Oryza sativa Os01g0700000 – Os01g0700000 protein [A0A8J8XL76]

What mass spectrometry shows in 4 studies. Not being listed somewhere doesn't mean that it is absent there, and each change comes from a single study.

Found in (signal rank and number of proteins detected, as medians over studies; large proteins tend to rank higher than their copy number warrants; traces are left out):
- leaf [rank 2200 of 7700 (2 studies, 1200 to 3300)]
- seed [rank 2200 of 6000 (1 study)]
- seedling [rank 2100 of 4200 (1 study)]

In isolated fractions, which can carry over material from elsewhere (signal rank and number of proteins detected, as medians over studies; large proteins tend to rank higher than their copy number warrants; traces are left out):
- shoot, extracellular vesicles [rank 670 of 3900 (1 study)]
- shoot, extracellular vesicles (Oryza sativa with Rhizoctonia solani) [rank 680 of 3300 (1 study)]

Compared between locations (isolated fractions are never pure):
- Oryza sativa | seed vs leaf | 2.2-fold lower (n=3)